# Drosophila melanogaster CG12258 (LD33178p)

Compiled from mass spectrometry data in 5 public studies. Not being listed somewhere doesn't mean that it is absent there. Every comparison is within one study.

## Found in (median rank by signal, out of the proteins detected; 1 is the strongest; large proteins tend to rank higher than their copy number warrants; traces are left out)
prepupa: #3200 of 6900 (1 study)
larva: #3000 of 5100 (2 studies, 2800 to 3200)

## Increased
Fl(2)d knockdown vs lacZ control knockdown [Drosophila S2R+ cells]: 2.1x (n=4)
Virilizer knockdown vs lacZ control knockdown [Drosophila S2R+ cells]: 1.8x (n=4)

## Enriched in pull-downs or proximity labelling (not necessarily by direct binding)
poly(I:C) vs poly(C) [nucleic acid affinity pull-downs from lysates of Drosophila melanogaster S2 cells]: 2.2x (n=4)
double-stranded ISD vs single-stranded ISD DNA [nucleic acid affinity pull-downs from lysates of Drosophila melanogaster S2 cells]: 6x (n=3)
anti-RPII215 IP from UV-irradiated cells vs control IgG IP [immunoprecipitates from Drosophila melanogaster S2 cells]: quantified only in RPII215 IP UV (n=6)